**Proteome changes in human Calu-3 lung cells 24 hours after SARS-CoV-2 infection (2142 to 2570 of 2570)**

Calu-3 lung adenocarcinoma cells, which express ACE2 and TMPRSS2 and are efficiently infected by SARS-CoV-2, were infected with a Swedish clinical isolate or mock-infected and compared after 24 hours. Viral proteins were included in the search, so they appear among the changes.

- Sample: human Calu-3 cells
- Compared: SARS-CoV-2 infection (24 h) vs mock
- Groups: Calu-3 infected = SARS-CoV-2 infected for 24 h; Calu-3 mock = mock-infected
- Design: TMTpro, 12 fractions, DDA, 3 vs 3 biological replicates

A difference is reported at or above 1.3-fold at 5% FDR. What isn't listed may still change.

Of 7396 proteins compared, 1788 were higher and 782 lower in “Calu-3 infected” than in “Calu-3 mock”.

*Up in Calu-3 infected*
- OASL 2'-5'-oligoadenylate synthase-like protein  1.4x
- S100A4 Protein S100-A4  1.4x
- CDH17 Cadherin-17  1.4x
- RPAP3 RNA polymerase II-associated protein 3  1.4x
- RAP1GAP2 Rap1 GTPase-activating protein 2  1.4x
- IBTK Inhibitor of Bruton tyrosine kinase  1.4x
- CTTNBP2NL CTTNBP2 N-terminal-like protein  1.4x
- PSMA5 Proteasome subunit alpha type-5  1.4x
- BLOC1S6 Biogenesis of lysosome-related organelles complex 1 subunit 6  1.4x
- PPIP5K2 Inositol hexakisphosphate and diphosphoinositol-pentakisphosphate kinase 2  1.4x
- MAT2B Methionine adenosyltransferase 2 subunit beta  1.4x
- ELOC Elongin-C  1.4x
- IVNS1ABP Influenza virus NS1A-binding protein  1.4x
- SMG1 Serine/threonine-protein kinase SMG1  1.4x
- ENO3 Beta-enolase  1.4x
- EPS8L1 Epidermal growth factor receptor kinase substrate 8-like protein 1  1.4x
- CDCA5 Sororin  1.4x
- HSPA8 Heat shock cognate 71 kDa protein  1.4x
- BLTP3A Bridge-like lipid transfer protein family member 3A  1.4x
- ZPR1 Zinc finger protein ZPR1  1.4x
- HUWE1 E3 ubiquitin-protein ligase HUWE1  1.4x
- RAB3GAP1 Rab3 GTPase-activating protein catalytic subunit  1.4x
- DCTN2 Dynactin subunit 2  1.4x
- MAP4K5 Mitogen-activated protein kinase kinase kinase kinase 5  1.4x
- NEMF Ribosome quality control complex subunit NEMF  1.4x
- DGKA Diacylglycerol kinase alpha  1.4x
- FAM114A2 Protein FAM114A2  1.4x
- RABEP1 Rab GTPase-binding effector protein 1  1.4x
- CDC42BPB Serine/threonine-protein kinase MRCK beta  1.4x
- PSMA2 Proteasome subunit alpha type-2  1.4x
- FAM118A Protein FAM118A  1.4x
- ANKMY2 Ankyrin repeat and MYND domain-containing protein 2  1.4x
- NUDT4 Diphosphoinositol polyphosphate phosphohydrolase 2  1.4x
- ALAD Delta-aminolevulinic acid dehydratase  1.4x
- PTK2 Focal adhesion kinase 1  1.4x
- SYNE3 Nesprin-3  1.4x
- PDLIM2 PDZ and LIM domain protein 2  1.4x
- VPS26B Vacuolar protein sorting-associated protein 26B  1.4x
- MTUS1 Microtubule-associated tumor suppressor 1  1.4x
- TANK TRAF family member-associated NF-kappa-B activator  1.4x
- SNX27 Sorting nexin-27  1.4x
- DAB2IP Disabled homolog 2-interacting protein  1.4x
- COMMD6 COMM domain-containing protein 6  1.4x
- ARHGEF5 Rho guanine nucleotide exchange factor 5  1.4x
- PHLDB2 Pleckstrin homology-like domain family B member 2  1.4x
- TUT7 Terminal uridylyltransferase 7  1.4x
- NAXE NAD(P)H-hydrate epimerase  1.4x
- ZNF622 Cytoplasmic 60S subunit biogenesis factor ZNF622  1.4x
- VPS33B Vacuolar protein sorting-associated protein 33B  1.4x
- TBC1D9B TBC1 domain family member 9B  1.4x
- UROD Uroporphyrinogen decarboxylase  1.4x
- TUBB2A Tubulin beta-2A chain  1.4x
- FHIP1B FHF complex subunit HOOK-interacting protein 1B  1.4x
- TANGO6 Transport and Golgi organization protein 6 homolog  1.4x
- BABAM1 BRISC and BRCA1-A complex member 1  1.4x
- QDPR Dihydropteridine reductase  1.4x
- CIP2A Protein CIP2A  1.4x
- SKIC3 Superkiller complex protein 3  1.4x
- WDSUB1 WD repeat, SAM and U-box domain-containing protein 1  1.4x
- TNPO2 Transportin-2  1.4x
- SELENBP1 Methanethiol oxidase  1.4x
- OGFR Opioid growth factor receptor  1.4x
- RCHY1 RING finger and CHY zinc finger domain-containing protein 1  1.4x
- ARHGAP5 Rho GTPase-activating protein 5  1.4x
- PIP4K2A Phosphatidylinositol 5-phosphate 4-kinase type-2 alpha  1.4x
- SEPTIN9 Septin-9  1.4x
- ULK3 Serine/threonine-protein kinase ULK3  1.4x
- NT5C 5'(3')-deoxyribonucleotidase, cytosolic type  1.4x
- NAA38 N-alpha-acetyltransferase 38, NatC auxiliary subunit  1.4x
- GRWD1 Glutamate-rich WD repeat-containing protein 1  1.4x
- MAP3K7 Mitogen-activated protein kinase kinase kinase 7  1.4x
- DHPS Deoxyhypusine synthase  1.4x
- RPS6KA3 Ribosomal protein S6 kinase alpha-3  1.4x
- SKIC2 Superkiller complex protein 2  1.4x
- ZC2HC1A Zinc finger C2HC domain-containing protein 1A  1.4x
- SERPINB6 Serpin B6  1.4x
- PURB Transcriptional regulator protein Pur-beta  1.4x
- SYNJ1 Synaptojanin-1  1.4x
- COPS3 COP9 signalosome complex subunit 3  1.4x
- UBQLN2 Ubiquilin-2  1.4x
- HEATR6 HEAT repeat-containing protein 6  1.4x
- HPS3 BLOC-2 complex member HPS3  1.4x
- STAP2 Signal-transducing adaptor protein 2  1.4x
- HYPK Huntingtin-interacting protein K  1.4x
- AFG2B ATPase family gene 2 protein homolog B  1.4x
- UBE4B Ubiquitin conjugation factor E4 B  1.4x
- ANKRD28 Serine/threonine-protein phosphatase 6 regulatory ankyrin repeat subunit A  1.4x
- ACTR1B Beta-centractin  1.4x
- LMCD1 LIM and cysteine-rich domains protein 1  1.4x
- CCDC9B Coiled-coil domain-containing protein 9B  1.4x
- FHOD1 FH1/FH2 domain-containing protein 1  1.4x
- SH3PXD2B SH3 and PX domain-containing protein 2B  1.4x
- RAB3GAP2 Rab3 GTPase-activating protein non-catalytic subunit  1.4x
- MTCL1 Microtubule cross-linking factor 1  1.4x
- RBX1 E3 ubiquitin-protein ligase RBX1  1.4x
- FBXO22 F-box only protein 22  1.4x
- IREB2 Iron-responsive element-binding protein 2  1.4x
- KPNA4 Importin subunit alpha-3  1.4x
- DPP8 Dipeptidyl peptidase 8  1.4x
- ZWILCH Protein zwilch homolog  1.4x
- COMMD5 COMM domain-containing protein 5  1.4x
- RNF14 E3 ubiquitin-protein ligase RNF14  1.4x
- SYNRG Synergin gamma  1.4x
- AP3M2 AP-3 complex subunit mu-2  1.4x
- TTI2 TELO2-interacting protein 2  1.4x
- TUSC2 Tumor suppressor candidate 2  1.4x
- LGALSL Galectin-related protein  1.4x
- UBE2H Ubiquitin-conjugating enzyme E2 H  1.4x
- KLC3 Kinesin light chain 3  1.4x
- UBE2Z Ubiquitin-conjugating enzyme E2 Z  1.4x
- PPFIA1 Liprin-alpha-1  1.4x
- UFD1 Ubiquitin recognition factor in ER-associated degradation protein 1  1.4x
- AAGAB Alpha- and gamma-adaptin-binding protein p34  1.4x
- RNGTT mRNA-capping enzyme  1.4x
- USP8 Ubiquitin carboxyl-terminal hydrolase 8  1.4x
- EPS8L3 Epidermal growth factor receptor kinase substrate 8-like protein 3  1.4x
- CUL1 Cullin-1  1.4x
- TRAF6 TNF receptor-associated factor 6  1.4x
- ICA1 Islet cell autoantigen 1  1.4x
- STK24 Serine/threonine-protein kinase 24  1.4x
- MYD88 Myeloid differentiation primary response protein MyD88  1.4x
- PSMD4 26S proteasome non-ATPase regulatory subunit 4  1.4x
- ANXA6 Annexin A6  1.4x
- EIF3L Eukaryotic translation initiation factor 3 subunit L  1.4x
- TUBGCP4 Gamma-tubulin complex component 4  1.4x
- HTT Huntingtin  1.4x
- PDCD10 Programmed cell death protein 10  1.4x
- UMPS Uridine 5'-monophosphate synthase  1.4x
- AGO2 Protein argonaute-2  1.4x
- UBR7 Putative E3 ubiquitin-protein ligase UBR7  1.4x
- CLNS1A Methylosome subunit pICln  1.4x
- PSMD14 26S proteasome non-ATPase regulatory subunit 14  1.4x
- DOCK5 Dedicator of cytokinesis protein 5  1.4x
- OSBPL10 Oxysterol-binding protein-related protein 10  1.4x
- EPS15L1 Epidermal growth factor receptor substrate 15-like 1  1.4x
- LTN1 E3 ubiquitin-protein ligase listerin  1.4x
- RNF25 E3 ubiquitin-protein ligase RNF25  1.4x
- ARPC2 Actin-related protein 2/3 complex subunit 2  1.4x
- PSMD1 26S proteasome non-ATPase regulatory subunit 1  1.4x
- FCSK L-fucose kinase  1.4x
- ARPC1A Actin-related protein 2/3 complex subunit 1A  1.4x
- SNX7 Sorting nexin-7  1.4x
- ACTR1A Alpha-centractin  1.4x
- RPSA Small ribosomal subunit protein uS2  1.4x
- DEPTOR DEP domain-containing mTOR-interacting protein  1.4x
- MCRIP1 Mapk-regulated corepressor-interacting protein 1  1.4x
- PACS1 Phosphofurin acidic cluster sorting protein 1  1.4x
- BTF3 Transcription factor BTF3  1.4x
- DERA Deoxyribose-phosphate aldolase  1.4x
- FAM50A Protein FAM50A  1.4x
- CHUK Inhibitor of nuclear factor kappa-B kinase subunit alpha  1.4x
- DOP1B Protein DOP1B  1.4x
- DOCK1 Dedicator of cytokinesis protein 1  1.4x
- SLFN13 Schlafen family member 13  1.4x
- PLIN3 Perilipin-3  1.4x
- CMTR1 Cap-specific mRNA (nucleoside-2'-O-)-methyltransferase 1  1.4x
- IQSEC1 IQ motif and SEC7 domain-containing protein 1  1.4x
- COPS5 COP9 signalosome complex subunit 5  1.4x
- CCDC6 Coiled-coil domain-containing protein 6  1.4x
- ZFYVE19 Abscission/NoCut checkpoint regulator  1.4x
- RPLP0 Large ribosomal subunit protein uL10  1.4x
- KLC2 Kinesin light chain 2  1.4x
- TKFC Triokinase/FMN cyclase  1.4x
- MTM1 Myotubularin  1.4x
- AP1M2 AP-1 complex subunit mu-2  1.4x
- PDLIM1 PDZ and LIM domain protein 1  1.4x
- BAIAP2L1 BAR/IMD domain-containing adapter protein 2-like 1  1.4x
- PSME4 Proteasome activator complex subunit 4  1.4x
- RNASEH2C Ribonuclease H2 subunit C  1.4x
- AAMP Angio-associated migratory cell protein  1.4x
- ARPIN Arpin  1.4x
- ACTR3 Actin-related protein 3  1.4x
- AP1M1 AP-1 complex subunit mu-1  1.4x
- ME1 NADP-dependent malic enzyme  1.4x
- RO60 RNA-binding protein RO60  1.4x
- FSCN1 Fascin  1.4x
- LSM14A Protein LSM14 homolog A  1.4x
- JMY Junction-mediating and -regulatory protein  1.4x
- SMAP2 Stromal membrane-associated protein 2  1.4x
- SPR Sepiapterin reductase  1.4x
- TBC1D5 TBC1 domain family member 5  1.4x
- QNG1 Queuosine 5'-phosphate N-glycosylase/hydrolase  1.3x
- KPNA3 Importin subunit alpha-4  1.3x
- VPS18 Vacuolar protein sorting-associated protein 18 homolog  1.3x
- RPA2 Replication protein A 32 kDa subunit  1.3x
- TPP2 Tripeptidyl-peptidase 2  1.3x
- XIAP E3 ubiquitin-protein ligase XIAP  1.3x
- TUBGCP2 Gamma-tubulin complex component 2  1.3x
- FABP3 Fatty acid-binding protein, heart  1.3x
- TESC Calcineurin B homologous protein 3  1.3x
- DLGAP5 Disks large-associated protein 5  1.3x
- CAND2 Cullin-associated NEDD8-dissociated protein 2  1.3x
- EEF1A1P5 Putative elongation factor 1-alpha-like 3  1.3x
- ECPAS Proteasome adapter and scaffold protein ECM29  1.3x
- RNF123 E3 ubiquitin-protein ligase RNF123  1.3x
- SLFN5 Schlafen family member 5  1.3x
- STAM Signal transducing adapter molecule 1  1.3x
- TBC1D10A TBC1 domain family member 10A  1.3x
- KIAA1143 Uncharacterized protein KIAA1143  1.3x
- SNX2 Sorting nexin-2  1.3x
- MSI1 RNA-binding protein Musashi homolog 1  1.3x
- SMAD4 Mothers against decapentaplegic homolog 4  1.3x
- FN3K Fructosamine-3-kinase  1.3x
- RPS2 Small ribosomal subunit protein uS5  1.3x
- ARPC3 Actin-related protein 2/3 complex subunit 3  1.3x
- CAMKK2 Calcium/calmodulin-dependent protein kinase kinase 2  1.3x
- UPF3B Regulator of nonsense transcripts 3B  1.3x
- SMCR8 Guanine nucleotide exchange protein SMCR8  1.3x
- FBXO6 F-box only protein 6  1.3x
- RPS20 Small ribosomal subunit protein uS10  1.3x
- ELP4 Elongator complex protein 4  1.3x
- DNAJC17 DnaJ homolog subfamily C member 17  1.3x
- LIMD1 LIM domain-containing protein 1  1.3x
- PPP2CA Serine/threonine-protein phosphatase 2A catalytic subunit alpha isoform  1.3x
- RPS9 Small ribosomal subunit protein uS4  1.3x
- RABGEF1 Rab5 GDP/GTP exchange factor  1.3x
- SET Protein SET  1.3x
- KCTD14 BTB/POZ domain-containing protein KCTD14  1.3x
- NAA35 N-alpha-acetyltransferase 35, NatC auxiliary subunit  1.3x
- ARPC4 Actin-related protein 2/3 complex subunit 4  1.3x
- CLASP1 CLIP-associating protein 1  1.3x
- DLGAP4 Disks large-associated protein 4  1.3x
- TAB2 TGF-beta-activated kinase 1 and MAP3K7-binding protein 2  1.3x
- CARD11 Caspase recruitment domain-containing protein 11  1.3x
- GET3 ATPase GET3  1.3x
- SYAP1 Synapse-associated protein 1  1.3x
- WASHC2A WASH complex subunit 2A  1.3x
- DHX57 Putative ATP-dependent RNA helicase DHX57  1.3x
- TRIP4 Activating signal cointegrator 1  1.3x
- TBC1D13 TBC1 domain family member 13  1.3x
- TPM3 Tropomyosin alpha-3 chain  1.3x
- PPP2R5A Serine/threonine-protein phosphatase 2A 56 kDa regulatory subunit alpha isoform  1.3x
- DNM2 Dynamin-2  1.3x
- UBXN7 UBX domain-containing protein 7  1.3x
- KCTD2 BTB/POZ domain-containing protein KCTD2  1.3x
- MB21D2 Nucleotidyltransferase MB21D2  1.3x
- TACC3 Transforming acidic coiled-coil-containing protein 3  1.3x
- PANK2 Pantothenate kinase 2, mitochondrial  1.3x
- ZFYVE16 Zinc finger FYVE domain-containing protein 16  1.3x
- RPS28 Small ribosomal subunit protein eS28  1.3x
- ZCCHC7 Zinc finger CCHC domain-containing protein 7  1.3x
- SEC23B Protein transport protein Sec23B  1.3x
- UCHL5 Ubiquitin carboxyl-terminal hydrolase isozyme L5  1.3x
- NCK1 SH2/SH3 adapter protein NCK1  1.3x
- CASTOR2 Cytosolic arginine sensor for mTORC1 subunit 2  1.3x
- SBF1 Myotubularin-related protein 5  1.3x
- PIP4K2B Phosphatidylinositol 5-phosphate 4-kinase type-2 beta  1.3x
- PYROXD1 Pyridine nucleotide-disulfide oxidoreductase domain-containing protein 1  1.3x
- ANKS1A Ankyrin repeat and SAM domain-containing protein 1A  1.3x
- UBXN6 UBX domain-containing protein 6  1.3x
- ALDH1A1 Aldehyde dehydrogenase 1A1  1.3x
- UNC13B Protein unc-13 homolog B  1.3x
- EIF3G Eukaryotic translation initiation factor 3 subunit G  1.3x
- CHMP2B Charged multivesicular body protein 2b  1.3x
- MMS19 MMS19 nucleotide excision repair protein homolog  1.3x
- CUTA Protein CutA  1.3x
- CCDC186 Coiled-coil domain-containing protein 186  1.3x
- TRIM2 Tripartite motif-containing protein 2  1.3x
- STAT2 Signal transducer and activator of transcription 2  1.3x
- TOM1L1 TOM1-like protein 1  1.3x
- TBC1D12 TBC1 domain family member 12  1.3x
- FIG4 Polyphosphoinositide phosphatase  1.3x
- FBXO3 F-box only protein 3  1.3x
- PABPC1 Polyadenylate-binding protein 1  1.3x
- TFCP2 Alpha-globin transcription factor CP2  1.3x
- RNF31 E3 ubiquitin-protein ligase RNF31  1.3x
- PAXX Protein PAXX  1.3x
- RPS21 Small ribosomal subunit protein eS21  1.3x
- TRIR Telomerase RNA component interacting RNase  1.3x
- MARS1 Methionine--tRNA ligase, cytoplasmic  1.3x
- VPS16 Vacuolar protein sorting-associated protein 16 homolog  1.3x
- BECN1 Beclin-1  1.3x
- HAUS5 HAUS augmin-like complex subunit 5  1.3x
- TWF1 Twinfilin-1  1.3x
- RPS6 Small ribosomal subunit protein eS6  1.3x
- SARNP SAP domain-containing ribonucleoprotein  1.3x
- RPAP1 RNA polymerase II-associated protein 1  1.3x
- ABCF2 ATP-binding cassette sub-family F member 2  1.3x
- EPG5 Ectopic P granules protein 5 homolog  1.3x
- COMMD9 COMM domain-containing protein 9  1.3x
- TBC1D23 TBC1 domain family member 23  1.3x
- DNPH1 5-hydroxymethyl-dUMP N-hydrolase  1.3x
- CCM2 Cerebral cavernous malformations 2 protein  1.3x
- XPO4 Exportin-4  1.3x
- EHD4 EH domain-containing protein 4  1.3x
- NAA16 N-alpha-acetyltransferase 16, NatA auxiliary subunit  1.3x
- GINS4 DNA replication complex GINS protein SLD5  1.3x
- EIF4G3 Eukaryotic translation initiation factor 4 gamma 3  1.3x
- TBC1D2B TBC1 domain family member 2B  1.3x
- BIRC6 Dual E2 ubiquitin-conjugating enzyme/E3 ubiquitin-protein ligase BIRC6  1.3x
- SCYL1 N-terminal kinase-like protein  1.3x
- DDX60L Probable ATP-dependent RNA helicase DDX60-like  1.3x
- IRGQ Immunity-related GTPase family Q protein  1.3x
- HSPA14 Heat shock 70 kDa protein 14  1.3x
- PARP10 Protein mono-ADP-ribosyltransferase PARP10  1.3x
- CHMP2A Charged multivesicular body protein 2a  1.3x
- EPHX2 Bifunctional epoxide hydrolase 2  1.3x
- DCUN1D2 DCN1-like protein 2  1.3x
- LARP1 La-related protein 1  1.3x
- SNX8 Sorting nexin-8  1.3x
- SPAG7 Sperm-associated antigen 7  1.3x
- DDX39A ATP-dependent RNA helicase DDX39A  1.3x
- ARFGAP3 ADP-ribosylation factor GTPase-activating protein 3  1.3x
- CIAO3 Cytosolic iron-sulfur assembly component 3  1.3x
- LIG4 DNA ligase 4  1.3x
- KPNB1 Importin subunit beta-1  1.3x
- PSMD7 26S proteasome non-ATPase regulatory subunit 7  1.3x
- LTO1 Protein LTO1 homolog  1.3x
- PTPN23 Tyrosine-protein phosphatase non-receptor type 23  1.3x
- PRSS3 Trypsin-3  1.3x
- AHCYL1 S-adenosylhomocysteine hydrolase-like protein 1  1.3x
- PPP6R3 Serine/threonine-protein phosphatase 6 regulatory subunit 3  1.3x
- RPS25 Small ribosomal subunit protein eS25  1.3x
- CYFIP1 Cytoplasmic FMR1-interacting protein 1  1.3x
- EPB41L1 Band 4.1-like protein 1  1.3x
- GEMIN2 Gem-associated protein 2  1.3x
- PTRHD1 Putative peptidyl-tRNA hydrolase PTRHD1  1.3x
- RIC8A Chaperone Ric-8A  1.3x
- ITSN2 Intersectin-2  1.3x
- RNASEL 2-5A-dependent ribonuclease  1.3x
- IRF3 Interferon regulatory factor 3  1.3x
- CC2D1A Coiled-coil and C2 domain-containing protein 1A  1.3x
- USO1 General vesicular transport factor p115  1.3x
- OCRL Inositol polyphosphate 5-phosphatase OCRL  1.3x
- ZRANB2 Zinc finger Ran-binding domain-containing protein 2  1.3x
- PRKACG cAMP-dependent protein kinase catalytic subunit gamma  1.3x
- WDR11 WD repeat-containing protein 11  1.3x
- EIF6 Eukaryotic translation initiation factor 6  1.3x
- FAIM Fas apoptotic inhibitory molecule 1  1.3x
- CNN3 Calponin-3  1.3x
- PLS3 Plastin-3  1.3x
- UCHL3 Ubiquitin carboxyl-terminal hydrolase isozyme L3  1.3x
- STXBP5 Syntaxin-binding protein 5  1.3x
- TRAPPC1 Trafficking protein particle complex subunit 1  1.3x
- PSMD6 26S proteasome non-ATPase regulatory subunit 6  1.3x
- ALDH9A1 4-trimethylaminobutyraldehyde dehydrogenase  1.3x
- DYNLT1 Dynein light chain Tctex-type 1  1.3x
- ALKBH8 tRNA (carboxymethyluridine(34)-5-O)-methyltransferase ALKBH8  1.3x
- CASP9 Caspase-9  1.3x
- EXOC6 Exocyst complex component 6  1.3x
- COPS8 COP9 signalosome complex subunit 8  1.3x
- RPS6KA4 Ribosomal protein S6 kinase alpha-4  1.3x
- CIAO1 Probable cytosolic iron-sulfur protein assembly protein CIAO1  1.3x
- SOS1 Son of sevenless homolog 1  1.3x
- WDR83 WD repeat domain-containing protein 83  1.3x
- VPS39 Vam6/Vps39-like protein  1.3x
- CTU2 Cytoplasmic tRNA 2-thiolation protein 2  1.3x
- GIPC1 PDZ domain-containing protein GIPC1  1.3x
- RBM38 RNA-binding protein 38  1.3x
- KEAP1 Kelch-like ECH-associated protein 1  1.3x
- PHLDA1 Pleckstrin homology-like domain family A member 1  1.3x
- OSBPL1A Oxysterol-binding protein-related protein 1  1.3x
- LUC7L2 Putative RNA-binding protein Luc7-like 2  1.3x
- NCAPD2 Condensin complex subunit 1  1.3x
- WDR62 WD repeat-containing protein 62  1.3x
- GEMIN7 Gem-associated protein 7  1.3x
- SAAL1 Protein SAAL1  1.3x
- PTPRM Receptor-type tyrosine-protein phosphatase mu  1.3x
- UCK2 Uridine-cytidine kinase 2  1.3x
- PARP9 Protein mono-ADP-ribosyltransferase PARP9  1.3x
- GLYCTK Glycerate kinase  1.3x
- ARPC5L Actin-related protein 2/3 complex subunit 5-like protein  1.3x
- DYRK1A Dual specificity tyrosine-phosphorylation-regulated kinase 1A  1.3x
- MINDY2 Ubiquitin carboxyl-terminal hydrolase MINDY-2  1.3x
- EIF4E2 Eukaryotic translation initiation factor 4E type 2  1.3x
- ASCC3 Activating signal cointegrator 1 complex subunit 3  1.3x
- TAB3 TGF-beta-activated kinase 1 and MAP3K7-binding protein 3  1.3x
- TYMS Thymidylate synthase  1.3x
- GAPVD1 GTPase-activating protein and VPS9 domain-containing protein 1  1.3x
- EYA3 Protein phosphatase EYA3  1.3x
- FAM98B Protein FAM98B  1.3x
- AP1G2 AP-1 complex subunit gamma-like 2  1.3x
- AKAP13 A-kinase anchor protein 13  1.3x
- RPL5 Large ribosomal subunit protein uL18  1.3x
- NSMAF Protein FAN  1.3x
- ACTR2 Actin-related protein 2  1.3x
- PPP1R13L RelA-associated inhibitor  1.3x
- FAM98C Protein FAM98C  1.3x
- CHMP3 Charged multivesicular body protein 3  1.3x
- USP24 Ubiquitin carboxyl-terminal hydrolase 24  1.3x
- SMYD3 Histone-lysine N-methyltransferase SMYD3  1.3x
- RALBP1 RalA-binding protein 1  1.3x
- CLIC5 Chloride intracellular channel protein 5  1.3x
- SNX4 Sorting nexin-4  1.3x
- HAUS6 HAUS augmin-like complex subunit 6  1.3x
- SEC24B Protein transport protein Sec24B  1.3x
- ISG15 Ubiquitin-like protein ISG15  1.3x
- LRRN4 Leucine-rich repeat neuronal protein 4  1.3x
- CORO7 Coronin-7  1.3x
- FGD6 FYVE, RhoGEF and PH domain-containing protein 6  1.3x
- WDR45B WD repeat domain phosphoinositide-interacting protein 3  1.3x
- ARAP1 Arf-GAP with Rho-GAP domain, ANK repeat and PH domain-containing protein 1  1.3x
- CSNK2A2 Casein kinase II subunit alpha'  1.3x
- RPLP1 Large ribosomal subunit protein P1  1.3x
- LRRC57 Leucine-rich repeat-containing protein 57  1.3x
- MAGI3 Membrane-associated guanylate kinase, WW and PDZ domain-containing protein 3  1.3x
- WDCP WD repeat and coiled-coil-containing protein  1.3x
- CNOT9 CCR4-NOT transcription complex subunit 9  1.3x
- RBM12 RNA-binding protein 12  1.3x
- DOHH Deoxyhypusine hydroxylase  1.3x
- FLNB Filamin-B  1.3x
- DMXL1 DmX-like protein 1  1.3x
- PCBP2 Poly(rC)-binding protein 2  1.3x
- GLMN Glomulin  1.3x
- CCDC124 Coiled-coil domain-containing protein 124  1.3x
- RASAL1 RasGAP-activating-like protein 1  1.3x
- PAAF1 Proteasomal ATPase-associated factor 1  1.3x
- APPL2 DCC-interacting protein 13-beta  1.3x
- COPS7B COP9 signalosome complex subunit 7b  1.3x
- KATNB1 Katanin p80 WD40 repeat-containing subunit B1  1.3x
- HPGD 15-hydroxyprostaglandin dehydrogenase [NAD(+)]  1.3x
- DNPEP Aspartyl aminopeptidase  1.3x
- CHMP4A Charged multivesicular body protein 4a  1.3x
- ZNHIT2 Zinc finger HIT domain-containing protein 2  1.3x
- TMA16 Translation machinery-associated protein 16  1.3x
- APPL1 DCC-interacting protein 13-alpha  1.3x
- CNOT4 CCR4-NOT transcription complex subunit 4  1.3x
- FERRY3 Ferry endosomal RAB5 effector complex subunit 3  1.3x
- PPP6R2 Serine/threonine-protein phosphatase 6 regulatory subunit 2  1.3x
- CSNK2B Casein kinase II subunit beta  1.3x
- MTR Methionine synthase  1.3x
- RPS29 Small ribosomal subunit protein uS14  1.3x
- DNAJA2 DnaJ homolog subfamily A member 2  1.3x
- ADRM1 Proteasomal ubiquitin receptor ADRM1  1.3x
- PRKRA Interferon-inducible double-stranded RNA-dependent protein kinase activator A  1.3x
- DTX3L E3 ubiquitin-protein ligase DTX3L  1.3x
- CKS1B Cyclin-dependent kinases regulatory subunit 1  1.3x
- EDC4 Enhancer of mRNA-decapping protein 4  1.3x
- SHTN1 Shootin-1  1.3x